# Arabidopsis thaliana KOC1, Protein KINASE OF THE OUTER CHLOROPLAST MEMBRANE 1

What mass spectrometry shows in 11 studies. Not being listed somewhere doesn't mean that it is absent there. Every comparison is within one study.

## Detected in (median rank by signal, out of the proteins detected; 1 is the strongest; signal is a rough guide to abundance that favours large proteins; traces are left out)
• cell suspension culture | #2400 of 4800 (1 study)
• cultured cells | #2700 of 5100 (2 studies, 2300 to 3100)
• seed | #3700 of 7800 (1 study)
• root | #4600 of 7800 (2 studies, 4300 to 4800)

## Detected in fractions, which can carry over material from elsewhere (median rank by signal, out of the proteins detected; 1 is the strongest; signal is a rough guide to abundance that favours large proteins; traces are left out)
• seed, polysomes | #1500 of 5300 (1 study)

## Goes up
• Arabidopsis thaliana plants; carbon starvation vs control with carbon, in atg5 knockout: 11-fold (n=4)
• Arabidopsis thaliana plants; nitrogen starvation vs control with nitrogen, in atg5 knockout: 4.9-fold (n=4)
• Arabidopsis thaliana plants; carbon starvation vs control with carbon, in atg7 knockout: 12-fold (n=4)
• Arabidopsis thaliana plants; nitrogen starvation vs control with nitrogen, in atg7 knockout: 2.2-fold (n=4); this study has 2 more such comparisons

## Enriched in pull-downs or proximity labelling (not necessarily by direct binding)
• streptavidin pull-downs of biotinylated proteins from leaves of Arabidopsis thaliana plants; Tic22-TurboID vs no TurboID, Col-0, high light: quantified only in Tic22-TID Col-0 HL (n=3)
• anti-GFP pull-downs from leaves of adult Arabidopsis thaliana plants inoculated with Pseudomonas syringae pv. tomato DC3000 (HopZ1a); YFP-RH3 pull-down vs untransformed control, Pst DC3000 (HopZ1a) inoculated: 3-fold (n=3)
• anti-GFP pull-downs from 3-week-old Arabidopsis thaliana plants; AtMC3-GFP pull-down vs wild-type (no GFP) pull-down, both after water withdrawal for 5 days: quantified only in MC3-OE drought (n=4)